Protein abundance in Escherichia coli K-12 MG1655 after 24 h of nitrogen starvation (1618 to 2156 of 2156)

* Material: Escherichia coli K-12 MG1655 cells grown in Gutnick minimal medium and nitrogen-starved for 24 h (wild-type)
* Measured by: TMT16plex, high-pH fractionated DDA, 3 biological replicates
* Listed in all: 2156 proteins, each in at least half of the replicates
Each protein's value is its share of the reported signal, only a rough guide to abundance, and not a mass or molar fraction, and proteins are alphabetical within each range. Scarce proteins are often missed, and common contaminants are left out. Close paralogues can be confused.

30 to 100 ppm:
gene	accession
acpS	P24224
adhP	P39451
aldB	P37685
alkA	P04395
amiC	P63883
ascG	P24242
baeR	P69228
basR	P30843
basS	P30844
bioH	P13001
birA	P06709
borD	P77330
btuE	P06610
ccmE	P69490
chaA	P31801
cheW	P0A964
clsC	P75919
cmk	P0A6I0
cobT	P36562
csiE	P54901
cspB	P36995
cstA	P15078
cusA	P38054
cvrA	P76007
cydB	P0ABK2
cysE	P0A9D4
dadA	P0A6J5
dam	P0AEE8
dcuS	P0AEC8
dedD	P09549
dgoR	P31460
dinG	P27296
dkgB	P30863
dosP	P76129
dppB	P0AEF8
dtd	P0A6M4
edd	P0ADF6
elbB	P0ABU5
entA	P15047
envZ	P0AEJ4
erpA	P0ACC3
exbB	P0ABU7
fabY	P0ADQ2
fadM	P77712
folB	P0AC16
frdB	P0AC47
frlR	P45544
galP	P0AEP1
galT	P09148
garR	P0ABQ2
gatA	P69828
gcl	P0AEP7
glaH	P76621
glcD	P0AEP9
glcG	P0AEQ1
glrR	P0AFU4
gluQ	P27305
gph	P32662
hdeB	P0AET2
hdfR	P0A8R9
hemD	P09126
hiuH	P76341
hpf	P0AFX0
hrpB	P37024
iclR	P16528
ispH	P62623
leuA	P09151
lpoB	P0AB38
lsrB	P76142
lsrF	P76143
malI	P18811
mcrB	P15005
mdfA	P0AEY8
menI	P77781
mglA	P0AAG8
mlaE	P64606
mnaT	P76112
mngR	P13669
modC	P09833
modE	P0A9G8
mpaA	P0ACV6
mraY	P0A6W3
nadA	P11458
narP	P31802
narX	P0AFA2
nemA	P77258
nfi	P68739
nfo	P0A6C1
nudF	Q93K97
nudK	P37128
nuoB	P0AFC7
nuoI	P0AFD6
oppD	P76027
panE	P0A9J4
patZ	P76594
pcm	P0A7A5
phoB	P0AFJ5
plsX	P27247
pqiA	P0AFL9
proXp-y	P64483
purF	P0AG16
qseC	P40719
queC	P77756
recC	P07648
rfbD	P37760
rihA	P41409
rimJ	P0A948
rnpA	P0A7Y8
rnt	P30014
rof	P0AFW8
rpiR	P0ACS7
rpmJ	P0A7Q6
rpoZ	P0A800
rppH	P0A776
sfsA	P0A823
ssb	P0AGE0
surE	P0A840
tabA	P0AF96
tdcF	P0AGL2
thiG	P30139
thyA	P0A884
tilS	P52097
tmcA	P76562
tmk	P0A720
trmO	P28634
trpR	P0A881
tusC	P45531
tyrP	P0AAD4
ubiX	P0AG03
uhpA	P0AGA6
uspA	P0AED0
viaA	P0ADN0
waaC	P24173
wbbJ	P37750
xseB	P0A8G9
yaaA	P0A8I3
yagH	P77713
ybaT	P77400
ybaY	P77717
ybbP	P77504
ybeD	P0A8J4
ybhB	P12994
ybiO	P75783
yccF	P0AB12
yccS	P75870
yccX	P0AB65
yciW	P76035
ycjG	P51981
ydcT	P77795
yddB	P31827
ydgJ	P77376
ydiZ	P64479
ydjA	P0ACY1
yecJ	P0AD10
yedP	P76329
yeeY	P76369
yeiE	P0ACR4
yejA	P33913
yejF	P33916
yfcZ	P0AD33
yfdC	P37327
yffR	P76549
ygiQ	Q46861
yhfZ	P45552
yhhA	P0ADX7
yjiR	P39389
ynjB	P76223
ynjD	P76909
ypfG	P76559
yqjE	P64585
znuC	P0A9X1

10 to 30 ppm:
gene	protein_id
actP	P32705
adeP	P31466
adiA	P28629
amiB	P26365
amiD	P75820
ampH	P0AD70
ansB	P00805
arnC	P77757
aroL	P0A6E1
artM	P0AE30
asnC	P0ACI6
bcsC	P37650
bcsG	P37659
betI	P17446
betT	P0ABC9
bioA	P12995
bioD2	P0A6E9
bioF	P12998
bluR	P75989
btsS	P0AD14
btuD	P06611
btuF	P37028
chbG	P37794
cheB	P07330
chiA	P13656
chiP	P75733
chiQ	P75734
clcA	P37019
cmoB	P76291
cnu	P64467
coaE	P0A6I9
cpxP	P0AE85
csgG	P0AEA2
cysC	P0A6J1
cysW	P0AEB0
dadX	P29012
dauA	P0AFR2
dcd	P28248
dhaR	P76016
dnaC	P0AEF0
dnaE	P10443
dsbE	P0AA86
dsdC	P46068
dusC	P33371
eco	P23827
elfG	P75858
elyC	P0AB01
epmA	P0A8N7
eutC	P19636
fdhF	P07658
fetA	P77279
fhlA	P19323
fhuD	P07822
fhuF	P39405
fimD	P30130
fldB	P0ABY4
flgF	P75938
fliD	P24216
folX	P0AC19
ftnA	P0A998
fucO	P0A9S1
galM	P0A9C3
gcvR	P0A9I3
ggaR	P0ACM5
glcF	P52074
glpT	P08194
gltJ	P0AER3
gntK	P46859
gntT	P39835
gsk	P0AEW6
gudD	P0AES2
hemW	P52062
htrL	P25666
hypF	P30131
ilvB	P08142
intZ	P76542
kch	P31069
kduD	P37769
livM	P22729
lysO	P75826
lysR	P03030
mazF	P0AE70
mcbR	P76114
mdlB	P0AAG5
mdoC	P75920
melA	P06720
menE	P37353
menF	P38051
metI	P31547
mhpR	P77569
mntR	P0A9F1
mqsA	Q46864
mrdB	P0ABG7
mtfA	P76346
mtgA	P46022
mukE	P22524
murJ	P0AF16
murR	P77245
nagK	P75959
nanE	P0A761
nanK	P45425
nanY	P39353
narQ	P27896
nei	P50465
nfsB	P38489
nhaB	P0AFA7
nhaR	P0A9G2
nhoA	P77567
norR	P37013
nrdD	P28903
nudG	P77788
nudJ	P0AEI6
pabA	P00903
patD	P77674
pbpG	P0AFI5
pdeB	P77473
pdeD	P76261
pdhR	P0ACL9
pdxY	P77150
plsC	P26647
pqiC	P0AB10
prmA	P0A8T1
putP	P07117
puuA	P78061
pyrE	P0A7E3
qseB	P52076
queE	P64554
radD	P33919
rarA	P0AAZ4
ratB	P52119
rbsD	P04982
recB	P08394
recD	P04993
recJ	P21893
recR	P0A7H6
rimI	P0A944
rimP	P0A8A8
rlhA	P76104
rlmA	P36999
rlmN	P36979
rluA	P0AA37
rpiB	P37351
rraB	P0AF90
rsd	P0AFX4
rsfS	P0AAT6
rsmF	P76273
rssA	P0AFR0
rtcA	P46849
rutE	P75894
ruvB	P0A812
sapB	P0AGH3
sbcB	P04995
sbcD	P0AG76
tam	P76145
tap	P07018
tatB	P69425
tcdA	Q46927
tcyL	P0AFT2
thiK	P75948
thpR	P37025
tolR	P0ABV6
torS	P39453
trg	P05704
trmL	P0AGJ7
ubiH	P25534
ugpQ	P10908
uhpB	P09835
uidR	P0ACT6
uspD	P0AAB8
waaB	P27127
waaL	P27243
waaS	P27126
wecD	P27832
wza	P0A930
xylR	P0ACI3
yafN	Q47156
yajI	P46122
yajL	Q46948
ybdF	P0AAT2
ybdL	P77806
ybeY	P0A898
ybgC	P0A8Z3
ybjI	P75809
ycgR	P76010
ydcI	P77171
ydcJ	P76097
yddE	P37757
ydeN	P77318
ydhJ	P76185
yecD	P0ADI7
yecE	P37348
yecM	P52007
yefM	P69346
yegU	P76418
yejB	P0AFU0
yfeR	P0ACR7
yfeX	P76536
yfgI	P76573
ygdG	P38506
yhaV	P64594
yhbP	P67762
yheV	P0ADW8
yhhJ	P0AGH1
yhhM	P37615
yiaD	P37665
yidE	P60872
yidQ	P0ADM4
yidZ	P31463
yjaG	P32680
yjeI	P0AF70
yjgM	P39337
yjhG	P39358
yjiK	P39382
yliI	P75804
ynaI	P0AEB5
ynbE	P64448
yneE	P76146
ynfC	P67553
ynfM	P43531
yoaF	P64493
yojI	P33941
ypeA	P76539
yphF	P77269
yphH	P76586
yqiB	P0ADU7
yqjI	P64588
yraR	P45469
zapB	P0AF36
zraR	P14375
zraS	P14377

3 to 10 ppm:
gene	accession
aat	P0A8P1
acrR	P0ACS9
ada	P06134
appY	P05052
artQ	P0AE34
bdcR	P39334
btsR	P0AFT5
cheY	P0AE67
cobS	P36561
cyaA	P00936
dcuB	P0ABN9
dcuR	P0AD01
deoR	P0ACK5
dpiA	P0AEF4
dusB	P0ABT5
eutM	P0ABF4
fhuE	P16869
fimA	P04128
fkpB	P0AEM0
flgB	P0ABW9
flgE	P75937
flgG	P0ABX5
flhB	P76299
fliA	P0AEM6
fliI	P52612
fliL	P0ABX8
fliM	P06974
fliO	P22586
fsaA	P78055
ftsI	P0AD68
ftsK	P46889
garK	P23524
garL	P23522
gcvH	P0A6T9
glcC	P0ACL5
gloC	P75849
gltP	P21345
grcA	P68066
hexR	P46118
hipB	P23873
hmp	P24232
holA	P28630
holB	P28631
hscB	P0A6L9
intA	P32053
iscX	P0C0L9
lptC	P0ADV9
lptM	P0ADN6
malF	P02916
malZ	P21517
marR	P27245
mepK	P0AB06
mlaB	P64602
moaD	P30748
motB	P0AF06
mtlR	P0AF10
murP	P77272
mutM	P05523
nanA	P0A6L4
napA	P33937
nikA	P33590
nikR	P0A6Z6
nrdI	P0A772
pdxA	P19624
pgpC	P0AD42
pgrR	P77333
proW	P14176
queA	P0A7F9
rbsR	P0ACQ0
rclR	P77379
relB	P0C079
rseA	P0AFX7
rtcB	P46850
sbmC	P33012
secF	P0AG93
sseB	P0AFZ1
tatD	P27859
thiF	P30138
thiP	P31549
thrP	P27837
torA	P33225
tqsA	P0AFS5
ucpA	P37440
ugd	P76373
uxaA	P42604
xerC	P0A8P6
xerD	P0A8P8
yabI	P30149
yaeR	P52096
yafK	P0AA99
ybbA	P0A9T8
ybhA	P21829
ybhR	P0AFP9
ybhS	P0AFQ2
ybjX	P75829
yccJ	P0AB14
ycgB	P29013
ycgL	P0AB43
ychO	P39165
ycjW	P77615
ydfI	P77260
ydiY	P76206
ydjG	P77256
yegV	P76419
yeiG	P33018
yfcE	P67095
ygjR	P42599
yhcN	P64614
yhfG	P0ADX5
yhjC	P37641
yihF	P32128
yihM	P32134
yihQ	P32138
yjcH	P0AF54
yjjV	P39408
ykfB	P77162
ykgF	P77536
yneJ	P77309
ynjE	P78067
yoaB	P0AEB7
ysgA	P56262

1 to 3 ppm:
gene	accession
arfB	P40711
ccmH	P0ABM9
chbF	P17411
crfC	P0DM85
csgD	P52106
fadH	P42593
glpA	P0A9C0
hybC	P0ACE0
mltA	P0A935
panF	P16256
prpD	P77243
puuD	P76038
tnaA	P0A853
wcaK	P71242
xdhB	Q46800
yeaO	P76243
yihL	P0ACM9